**Proteome of a Roseburia intestinalis and Faecalibacterium prausnitzii co-culture grown on fructose (cell pellets) (1 to 267 of 2136)**

Two butyrate-producing human gut bacteria, Roseburia intestinalis and Faecalibacterium prausnitzii, were grown together anaerobically in YCFA medium with fructose, and proteins were extracted from the harvested cells. Both produce butyrate through the butyryl-CoA pathway. Proteins from the two species are pooled in one list.

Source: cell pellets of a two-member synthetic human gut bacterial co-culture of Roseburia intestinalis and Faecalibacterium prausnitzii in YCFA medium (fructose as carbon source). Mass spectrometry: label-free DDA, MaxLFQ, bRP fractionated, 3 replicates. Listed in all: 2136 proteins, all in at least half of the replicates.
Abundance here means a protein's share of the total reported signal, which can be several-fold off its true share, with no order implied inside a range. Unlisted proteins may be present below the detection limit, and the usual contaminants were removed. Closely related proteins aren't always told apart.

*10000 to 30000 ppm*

| gene or accession | protein |
| --- | --- |
| FAEPRAA2165_01342 | Microbial anti-inflammatory molecule |
| WP_005930548.1 | elongation factor Tu |
| WP_005931138.1 | type I glyceraldehyde-3-phosphate dehydrogenase |

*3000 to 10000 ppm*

| id | name | matched species |
| --- | --- | --- |
| EET58101.1 | hypothetical protein BRYFOR_09947 | Marvinbryantia formatexigens |
| WP_005920365.1 | HPr family phosphocarrier protein |  |
| WP_005921120.1 | zinc-binding protein |  |
| WP_005929090.1 | pyruvate:ferredoxin (flavodoxin) oxidoreductase | Faecalibacterium prausnitzii |
| WP_005929235.1 | carbon starvation protein A | Faecalibacterium prausnitzii |
| WP_005929303.1 | bifunctional 4-hydroxy-3-methylbut-2-enyl diphosphate reductase/30S ribosomal protein S1 | Faecalibacterium prausnitzii |
| WP_005929676.1 | hypothetical protein | Faecalibacterium prausnitzii |
| WP_005929995.1 | 30S ribosomal protein S9 |  |
| WP_005930157.1 | pyruvate, phosphate dikinase | Faecalibacterium prausnitzii |
| WP_005930552.1 | 30S ribosomal protein S7 |  |
| WP_005930554.1 | 30S ribosomal protein S12 | Faecalibacterium prausnitzii |
| WP_005931064.1 | phosphoglycerate kinase | Faecalibacterium prausnitzii |
| WP_005931165.1 | 50S ribosomal protein L7/L12 | Faecalibacterium prausnitzii |
| WP_005931168.1 | 50S ribosomal protein L10 | Faecalibacterium prausnitzii |
| WP_005931176.1 | 50S ribosomal protein L1 | Faecalibacterium prausnitzii |
| WP_005931181.1 | 50S ribosomal protein L11 | Faecalibacterium prausnitzii |
| WP_005931805.1 | phosphate acetyltransferase | Faecalibacterium prausnitzii |
| WP_005932243.1 | twin-arginine translocation signal domain-containing protein | Faecalibacterium prausnitzii |
| WP_005932669.1 | propionyl-CoA carboxylase | Faecalibacterium prausnitzii |
| WP_005932672.1 | oxaloacetate decarboxylase subunit alpha | Faecalibacterium prausnitzii |
| WP_005932742.1 | acetyl-CoA C-acetyltransferase | Faecalibacterium prausnitzii |
| WP_005932744.1 | enoyl-CoA hydratase | Faecalibacterium prausnitzii |
| WP_005932746.1 | 3-hydroxybutyryl-CoA dehydrogenase | Faecalibacterium prausnitzii |
| WP_005932748.1 | acyl-CoA dehydrogenase | Faecalibacterium prausnitzii |
| WP_005932750.1 | electron transfer flavoprotein subunit beta/FixA family protein | Faecalibacterium prausnitzii |
| WP_005932752.1 | electron transfer flavoprotein subunit alpha/FixB family protein | Faecalibacterium prausnitzii |
| WP_005932785.1 | aminopeptidase | Faecalibacterium prausnitzii |
| WP_005932850.1 | elongation factor Ts | Faecalibacterium prausnitzii |
| WP_005932902.1 | elongation factor P | Faecalibacterium prausnitzii |
| WP_005933521.1 | ABC transporter substrate-binding protein | Faecalibacterium prausnitzii |
| WP_005934342.1 | trigger factor | Faecalibacterium prausnitzii |
| WP_005934816.1 | phosphoenolpyruvate carboxykinase (ATP) | Faecalibacterium prausnitzii |
| WP_005934893.1 | 30S ribosomal protein S4 | Faecalibacterium prausnitzii |
| WP_005934894.1 | 30S ribosomal protein S11 |  |
| WP_005934906.1 | 50S ribosomal protein L18 | Faecalibacterium prausnitzii |
| WP_005934907.1 | 50S ribosomal protein L6 | Faecalibacterium prausnitzii |
| WP_005934908.1 | 30S ribosomal protein S8 |  |
| WP_005934909.1 | 50S ribosomal protein L5 |  |
| WP_005934913.1 | 50S ribosomal protein L16 |  |
| WP_005934914.1 | 30S ribosomal protein S3 |  |
| WP_005934917.1 | 50S ribosomal protein L2 | Faecalibacterium prausnitzii |
| WP_005934919.1 | 50S ribosomal protein L23 |  |
| WP_005934920.1 | 50S ribosomal protein L4 | Faecalibacterium prausnitzii |
| WP_005934923.1 | 30S ribosomal protein S10 |  |
| WP_005934941.1 | extracellular solute-binding protein | Faecalibacterium prausnitzii |
| WP_005935034.1 | flavocytochrome c | Faecalibacterium prausnitzii |
| WP_005935035.1 | hypothetical protein |  |
| WP_005935203.1 | class II fructose-1,6-bisphosphate aldolase | Faecalibacterium prausnitzii |
| WP_005935358.1 | sn-glycerol-3-phosphate ABC transporter ATP-binding protein UgpC | Faecalibacterium prausnitzii |
| WP_005937976.1 | 30S ribosomal protein S13 |  |
| WP_006855162.1 | electron transfer flavoprotein subunit alpha/FixB family protein | Roseburia intestinalis |
| WP_006855164.1 | acyl-CoA dehydrogenase |  |
| WP_006855724.1 | 50S ribosomal protein L7/L12 | Roseburia intestinalis |
| WP_006855725.1 | 50S ribosomal protein L10 | Roseburia intestinalis |
| WP_006857953.1 | pyruvate:ferredoxin (flavodoxin) oxidoreductase | Roseburia intestinalis |
| WP_006858106.1 | type I glyceraldehyde-3-phosphate dehydrogenase |  |
| WP_006858140.1 | cold-shock protein | Roseburia intestinalis |
| WP_006858743.1 | hypothetical protein |  |
| WP_006859046.1 | elongation factor Tu |  |
| WP_015520873.1 | 3-hydroxyacyl-CoA dehydrogenase |  |
| WP_015560093.1 | 30S ribosomal protein S10 |  |
| WP_015560964.1 | acetyl-CoA C-acetyltransferase |  |
| WP_035394078.1 | reverse rubrerythrin-1 | Faecalibacterium prausnitzii |
| WP_035394088.1 | 30S ribosomal protein S2 | Faecalibacterium prausnitzii |
| WP_035394124.1 | hypothetical protein | Faecalibacterium prausnitzii |
| WP_035394408.1 | 50S ribosomal protein L21 | Faecalibacterium prausnitzii |
| WP_035394456.1 | 50S ribosomal protein L19 | Faecalibacterium prausnitzii |
| WP_035394668.1 | extracellular solute-binding protein | Faecalibacterium prausnitzii |
| WP_035394747.1 | DNA-directed RNA polymerase subunit alpha | Faecalibacterium prausnitzii |
| WP_035394752.1 | 30S ribosomal protein S16 | Faecalibacterium prausnitzii |
| WP_035394757.1 | formate C-acetyltransferase | Faecalibacterium prausnitzii |
| WP_035394767.1 | nitrogen fixation protein NifU | Faecalibacterium prausnitzii |
| WP_035394840.1 | ACP S-malonyltransferase | Faecalibacterium prausnitzii |
| WP_055195091.1 | sugar ABC transporter substrate-binding protein | Roseburia intestinalis |
| WP_082210757.1 | elongation factor G | Faecalibacterium prausnitzii |
| WP_099357292.1 | substrate-binding domain-containing protein | Faecalibacterium prausnitzii |
| WP_134523355.1 | pyruvate, phosphate dikinase | Roseburia intestinalis |

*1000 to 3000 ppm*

| gene or accession | name | matched species |
| --- | --- | --- |
| CS5D02G425100.1.cds1 |  |  |
| EET58470.1 | ABC transporter, ATP-binding protein | Marvinbryantia formatexigens |
| EET59939.1 | pyruvate, phosphate dikinase | Marvinbryantia formatexigens |
| WP_005921875.1 | 50S ribosomal protein L14 |  |
| WP_005921877.1 | 30S ribosomal protein S17 |  |
| WP_005921882.1 | 50S ribosomal protein L22 |  |
| WP_005928461.1 | cytidylate kinase-like family protein | Faecalibacterium prausnitzii |
| WP_005928481.1 | transketolase family protein | Faecalibacterium prausnitzii |
| WP_005928694.1 | N-acetylglucosamine-6-phosphate deacetylase | Faecalibacterium prausnitzii |
| WP_005928700.1 | PTS transporter subunit EIIC | Faecalibacterium prausnitzii |
| WP_005928997.1 | trigger factor | Faecalibacterium prausnitzii |
| WP_005929020.1 | hypothetical protein | Faecalibacterium prausnitzii |
| WP_005929625.1 | twin-arginine translocation signal domain-containing protein | Faecalibacterium prausnitzii |
| WP_005929673.1 | hypothetical protein | Faecalibacterium prausnitzii |
| WP_005929709.1 | 30S ribosomal protein S20 |  |
| WP_005929998.1 | 50S ribosomal protein L13 | Faecalibacterium prausnitzii |
| WP_005930193.1 | HPr family phosphocarrier protein | Faecalibacterium prausnitzii |
| WP_005930261.1 | F0F1 ATP synthase subunit beta | Faecalibacterium prausnitzii |
| WP_005930299.1 | glucose-1-phosphate adenylyltransferase subunit GlgD | Faecalibacterium prausnitzii |
| WP_005930302.1 | glucose-1-phosphate adenylyltransferase | Faecalibacterium prausnitzii |
| WP_005930542.1 | glutamine-hydrolyzing GMP synthase | Faecalibacterium prausnitzii |
| WP_005930560.1 | DNA-directed RNA polymerase subunit beta' | Faecalibacterium prausnitzii |
| WP_005931058.1 | 2,3-bisphosphoglycerate-independent phosphoglycerate mutase | Faecalibacterium prausnitzii |
| WP_005931061.1 | triose-phosphate isomerase | Faecalibacterium prausnitzii |
| WP_005931184.1 | transcription termination/antitermination protein NusG | Faecalibacterium prausnitzii |
| WP_005931434.1 | bifunctional 4-hydroxy-2-oxoglutarate aldolase/2-dehydro-3-deoxy-phosphogluconate aldolase | Faecalibacterium prausnitzii |
| WP_005931436.1 | sugar kinase | Faecalibacterium prausnitzii |
| WP_005931460.1 | aminotransferase class I/II-fold pyridoxal phosphate-dependent enzyme | Faecalibacterium prausnitzii |
| WP_005931478.1 | glucuronate isomerase | Faecalibacterium prausnitzii |
| WP_005931922.1 | hypothetical protein | Faecalibacterium prausnitzii |
| WP_005931925.1 | ferredoxin-like protein | Faecalibacterium prausnitzii |
| WP_005932536.1 | co-chaperone GroES | Faecalibacterium prausnitzii |
| WP_005932539.1 | chaperonin GroEL | Faecalibacterium prausnitzii |
| WP_005932671.1 | biotin/lipoyl-binding protein | Faecalibacterium prausnitzii |
| WP_005932823.1 | IMP dehydrogenase | Faecalibacterium prausnitzii |
| WP_005932941.1 | glucose-6-phosphate isomerase | Faecalibacterium prausnitzii |
| WP_005933130.1 | translation initiation factor IF-2 | Faecalibacterium prausnitzii |
| WP_005933140.1 | polyribonucleotide nucleotidyltransferase | Faecalibacterium prausnitzii |
| WP_005933459.1 | HU family DNA-binding protein | Faecalibacterium prausnitzii |
| WP_005933510.1 | 30S ribosomal protein S6 | Faecalibacterium prausnitzii |
| WP_005933513.1 | single-stranded DNA-binding protein | Faecalibacterium prausnitzii |
| WP_005933515.1 | 30S ribosomal protein S18 | Faecalibacterium prausnitzii |
| WP_005933847.1 | DAK2 domain-containing protein | Faecalibacterium prausnitzii |
| WP_005933879.1 | ribosome recycling factor | Faecalibacterium prausnitzii |
| WP_005933929.1 | YebC/PmpR family DNA-binding transcriptional regulator | Faecalibacterium prausnitzii |
| WP_005934211.1 | 4-hydroxy-tetrahydrodipicolinate synthase | Faecalibacterium prausnitzii |
| WP_005934370.1 | isoleucine--tRNA ligase | Faecalibacterium prausnitzii |
| WP_005934505.1 | acetate kinase | Faecalibacterium prausnitzii |
| WP_005934665.1 | molecular chaperone DnaK | Faecalibacterium prausnitzii |
| WP_005934679.1 | peptidylprolyl isomerase | Faecalibacterium prausnitzii |
| WP_005934832.1 | glycoside hydrolase family 32 protein | Faecalibacterium prausnitzii |
| WP_005934841.1 | carbohydrate kinase | Faecalibacterium prausnitzii |
| WP_005934891.1 | 50S ribosomal protein L17 |  |
| WP_005934900.1 | adenylate kinase | Faecalibacterium prausnitzii |
| WP_005934902.1 | 50S ribosomal protein L15 |  |
| WP_005934904.1 | 50S ribosomal protein L30 |  |
| WP_005934905.1 | 30S ribosomal protein S5 | Faecalibacterium prausnitzii |
| WP_005934911.1 | 50S ribosomal protein L24 |  |
| WP_005934915.1 | 30S ribosomal protein S19 |  |
| WP_005934921.1 | 50S ribosomal protein L3 | Faecalibacterium prausnitzii |
| WP_005935015.1 | cobalt chelatase | Faecalibacterium prausnitzii |
| WP_005935131.1 | dTDP-4-dehydrorhamnose 3,5-epimerase | Faecalibacterium prausnitzii |
| WP_005935141.1 | hypothetical protein | Faecalibacterium prausnitzii |
| WP_005935145.1 | electron transport complex subunit RsxC | Faecalibacterium prausnitzii |
| WP_005935155.1 | RnfABCDGE type electron transport complex subunit B | Faecalibacterium prausnitzii |
| WP_005935313.1 | 3-hydroxyacyl-ACP dehydratase FabZ | Faecalibacterium prausnitzii |
| WP_005935350.1 | ABC transporter substrate-binding protein | Faecalibacterium prausnitzii |
| WP_005935367.1 | transcription elongation factor GreA | Faecalibacterium prausnitzii |
| WP_005935407.1 | twin-arginine translocation signal domain-containing protein | Faecalibacterium prausnitzii |
| WP_005935432.1 | twin-arginine translocation signal domain-containing protein | Faecalibacterium prausnitzii |
| WP_005935552.1 | 50S ribosomal protein L20 |  |
| WP_005935636.1 | cell division protein FtsZ | Faecalibacterium prausnitzii |
| WP_005936447.1 | cysteine synthase A | Faecalibacterium prausnitzii |
| WP_005936461.1 | ribose-phosphate pyrophosphokinase | Faecalibacterium prausnitzii |
| WP_005936500.1 | dTDP-glucose 4,6-dehydratase | Faecalibacterium prausnitzii |
| WP_006855163.1 | electron transfer flavoprotein subunit beta/FixA family protein |  |
| WP_006855227.1 | class II fructose-1,6-bisphosphate aldolase |  |
| WP_006855268.1 | F0F1 ATP synthase subunit beta | Roseburia intestinalis |
| WP_006855284.1 | NADP-specific glutamate dehydrogenase | Roseburia intestinalis |
| WP_006855573.1 | 6-phosphofructokinase | Roseburia intestinalis |
| WP_006855636.1 | substrate-binding domain-containing protein | Roseburia intestinalis |
| WP_006855727.1 | 50S ribosomal protein L1 | Roseburia intestinalis |
| WP_006855857.1 | 3-hydroxybutyryl-CoA dehydratase | Roseburia intestinalis |
| WP_006855941.1 | ABC transporter substrate-binding protein | Roseburia intestinalis |
| WP_006856310.1 | HU family DNA-binding protein |  |
| WP_006856368.1 | 30S ribosomal protein S9 | Roseburia intestinalis |
| WP_006856398.1 | ribosome-associated translation inhibitor RaiA |  |
| WP_006856622.1 | extracellular solute-binding protein | Roseburia intestinalis |
| WP_006856799.1 | ABC transporter substrate-binding protein | Roseburia intestinalis |
| WP_006856942.1 | DUF2961 domain-containing protein |  |
| WP_006857009.1 | molecular chaperone DnaK | Roseburia intestinalis |
| WP_006857073.1 | NADH peroxidase |  |
| WP_006857093.1 | glycerol kinase GlpK | Roseburia intestinalis |
| WP_006857464.1 | elongation factor Ts | Roseburia intestinalis |
| WP_006857763.1 | amino acid ABC transporter substrate-binding protein | Roseburia intestinalis |
| WP_006857842.1 | 50S ribosomal protein L17 |  |
| WP_006857843.1 | DNA-directed RNA polymerase subunit alpha |  |
| WP_006857844.1 | 30S ribosomal protein S4 | Roseburia intestinalis |
| WP_006857853.1 | 30S ribosomal protein S5 |  |
| WP_006857854.1 | 50S ribosomal protein L18 |  |
| WP_006857855.1 | 30S ribosomal protein S8 | Roseburia intestinalis |
| WP_006857857.1 | 50S ribosomal protein L5 |  |
| WP_006857866.1 | 50S ribosomal protein L23 |  |
| WP_006857867.1 | 50S ribosomal protein L4 | Roseburia intestinalis |
| WP_006857868.1 | 50S ribosomal protein L3 | Roseburia intestinalis |
| WP_006857946.1 | PLP-dependent transferase | Roseburia intestinalis |
| WP_006858020.1 | phosphoenolpyruvate carboxykinase (ATP) | Roseburia intestinalis |
| WP_006858037.1 | electron transport complex subunit RsxC | Roseburia intestinalis |
| WP_006858040.1 | 30S ribosomal protein S1 | Roseburia intestinalis |
| WP_006858048.1 | biotin/lipoyl-binding protein | Roseburia intestinalis |
| WP_006858104.1 | triose-phosphate isomerase |  |
| WP_006858105.1 | phosphoglycerate kinase |  |
| WP_006858219.1 | trigger factor | Roseburia intestinalis |
| WP_006858416.1 | 30S ribosomal protein S20 |  |
| WP_006858501.1 | iron-containing alcohol dehydrogenase | Roseburia intestinalis |
| WP_006858744.1 | hypothetical protein |  |
| WP_006858907.1 | ribosome recycling factor | Roseburia intestinalis |
| WP_015519990.1 | 50S ribosomal protein L2 | Roseburia intestinalis |
| WP_015520416.1 | chaperonin GroEL | Roseburia intestinalis |
| WP_015520458.1 | polymer-forming cytoskeletal protein | Roseburia intestinalis |
| WP_015521323.1 | sn-glycerol-3-phosphate ABC transporter ATP-binding protein UgpC | Roseburia intestinalis |
| WP_015560096.1 | 30S ribosomal protein S13 |  |
| WP_015560436.1 | 4Fe-4S binding protein | Roseburia intestinalis |
| WP_015561558.1 | phosphate acetyltransferase | Roseburia intestinalis |
| WP_022112309.1 | 30S ribosomal protein S2 |  |
| WP_022113033.1 | propionyl-CoA carboxylase subunit beta | Roseburia intestinalis |
| WP_035393267.1 | hypothetical protein | Faecalibacterium prausnitzii |
| WP_035393285.1 | orotate phosphoribosyltransferase | Faecalibacterium prausnitzii |
| WP_035393289.1 | methionine adenosyltransferase | Faecalibacterium prausnitzii |
| WP_035393334.1 | phosphoribosylaminoimidazolesuccinocarboxamide synthase | Faecalibacterium prausnitzii |
| WP_035393473.1 | ABC transporter substrate-binding protein | Faecalibacterium prausnitzii |
| WP_035393669.1 | BMP family ABC transporter substrate-binding protein | Faecalibacterium prausnitzii |
| WP_035393670.1 | purine-nucleoside phosphorylase | Faecalibacterium prausnitzii |
| WP_035393712.1 | uracil phosphoribosyltransferase | Faecalibacterium prausnitzii |
| WP_035393739.1 | hypothetical protein | Faecalibacterium prausnitzii |
| WP_035393999.1 | LL-diaminopimelate aminotransferase | Faecalibacterium prausnitzii |
| WP_035394122.1 | 4Fe-4S binding protein | Faecalibacterium prausnitzii |
| WP_035394173.1 | lactaldehyde reductase | Faecalibacterium prausnitzii |
| WP_035394444.1 | aspartate-semialdehyde dehydrogenase | Faecalibacterium prausnitzii |
| WP_035394469.1 | extracellular solute-binding protein | Faecalibacterium prausnitzii |
| WP_035394824.1 | adenylosuccinate synthase | Faecalibacterium prausnitzii |
| WP_044999084.1 | glucose-6-phosphate isomerase |  |
| WP_055195251.1 | elongation factor G | Roseburia intestinalis |
| WP_096240195.1 | pyruvate, phosphate dikinase |  |
| WP_097770979.1 | transcription termination/antitermination protein NusA | Faecalibacterium prausnitzii |
| WP_097773359.1 | virion core protein (lumpy skin disease virus) | Faecalibacterium prausnitzii |
| WP_099357176.1 | aspartate--tRNA(Asn) ligase | Faecalibacterium prausnitzii |
| WP_099357303.1 | DNA-directed RNA polymerase subunit beta | Faecalibacterium prausnitzii |
| WP_099357340.1 | translation initiation factor IF-3 | Faecalibacterium prausnitzii |

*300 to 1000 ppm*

| gene or accession | protein | matched species |
| --- | --- | --- |
| CS5B02G162800.1 |  |  |
| WP_005928271.1 | 30S ribosomal protein S21 |  |
| WP_005929185.1 | serine--tRNA ligase | Faecalibacterium prausnitzii |
| WP_005929333.1 | elongation factor G | Faecalibacterium prausnitzii |
| WP_005930390.1 | 1-phosphofructokinase | Faecalibacterium prausnitzii |
| WP_005931783.1 | putative lipase/acylhydrolase | Faecalibacterium prausnitzii |
| WP_005932328.1 | glycogen/starch/alpha-glucan phosphorylase | Faecalibacterium prausnitzii |
| WP_005932613.1 | bifunctional metallophosphatase/5'-nucleotidase | Faecalibacterium prausnitzii |
| WP_005933138.1 | 30S ribosomal protein S15 |  |
| WP_005933380.1 | alanine--tRNA ligase | Faecalibacterium prausnitzii |
| WP_005933383.1 | histidine triad nucleotide-binding protein | Faecalibacterium prausnitzii |
| WP_005933880.1 | UMP kinase | Faecalibacterium prausnitzii |
| WP_005934452.1 | hypothetical protein | Faecalibacterium prausnitzii |
| WP_005934521.1 | cysteine desulfurase | Faecalibacterium prausnitzii |
| WP_005935299.1 | acetyl-CoA carboxylase carboxyltransferase subunit alpha | Faecalibacterium prausnitzii |
| WP_005935404.1 | twin-arginine translocation signal domain-containing protein | Faecalibacterium prausnitzii |
| WP_005935430.1 | DUF4428 domain-containing protein | Faecalibacterium prausnitzii |
| WP_005936491.1 | glucose-1-phosphate thymidylyltransferase RfbA | Faecalibacterium prausnitzii |
| WP_006855677.1 | peptidylprolyl isomerase | Roseburia intestinalis |
| WP_006856006.1 | sporulation protein YtfJ | Roseburia intestinalis |
| WP_006856084.1 | 50S ribosomal protein L21 |  |
| WP_006856124.1 | cell division protein FtsZ | Roseburia intestinalis |
| WP_006856202.1 | ABC transporter substrate-binding protein | Roseburia intestinalis |
| WP_006857384.1 | pyridoxal 5'-phosphate synthase lyase subunit PdxS |  |
| WP_006857851.1 | 50S ribosomal protein L15 |  |
| WP_006858056.1 | 30S ribosomal protein S15 |  |
| WP_006858124.1 | fucose isomerase | Roseburia intestinalis |
| WP_006858540.1 | 30S ribosomal protein S16 |  |
| WP_006858548.1 | acetate kinase | Roseburia intestinalis |
| WP_006858754.1 | ketol-acid reductoisomerase | Roseburia intestinalis |
| WP_015520447.1 | chemotaxis protein CheA | Roseburia intestinalis |
| WP_035393193.1 | glucosamine-6-phosphate deaminase | Faecalibacterium prausnitzii |
| WP_035393707.1 | aldose epimerase | Faecalibacterium prausnitzii |
| WP_044998452.1 | phosphate/phosphite/phosphonate ABC transporter substrate-binding protein | Roseburia intestinalis |
| WP_044999228.1 | 50S ribosomal protein L6 |  |
| WP_050762763.1 | M24 family metallopeptidase | Faecalibacterium prausnitzii |
| WP_050762810.1 | threonine--tRNA ligase | Faecalibacterium prausnitzii |
| WP_134523148.1 | sugar ABC transporter substrate-binding protein | Roseburia intestinalis |

The Faecalibacterium microbial anti-inflammatory molecule (MAM) is among the three most abundant proteins. Reverse rubrerythrin and the NifU Fe-S cluster assembly protein, both typical of strict anaerobes coping with oxidative stress and iron-sulfur enzyme maturation, rank high beside glycolysis, butyrate synthesis and ribosomal proteins.